== Delta CA (EMIHUDRAFT_436031), Emiliania huxleyi ==

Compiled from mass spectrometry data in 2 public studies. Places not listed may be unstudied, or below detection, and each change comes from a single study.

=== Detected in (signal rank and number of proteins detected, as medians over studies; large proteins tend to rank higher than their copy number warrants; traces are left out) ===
cultured cells [no. 560 of 2300 (2 studies, 400 to 730)]

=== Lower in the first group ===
100 nM HHQ vs DMSO control [Emiliania huxleyi cultures]: 1.7-fold (n=4)
100 ng/ml HHQ vs DMSO vehicle control [axenic Emiliania huxleyi CCMP2090 cultures]: 2-fold (n=4)